Title: CgPICR_005558 – Aspartate aminotransferase, Cricetulus griseus [G3I2Y1]

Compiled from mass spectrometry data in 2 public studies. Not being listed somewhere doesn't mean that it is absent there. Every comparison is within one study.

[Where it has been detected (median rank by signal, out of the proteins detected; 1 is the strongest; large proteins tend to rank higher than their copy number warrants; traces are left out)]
V79 cells | no. 34 of 2200 (1 study)
CHO cells | no. 110 of 1100 (1 study)

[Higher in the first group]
concentrated feed (hyperosmolality) vs control medium addition, day 8, in CHO DP-12 cells in fed-batch suspension culture, day 8: 1.5x (n=4)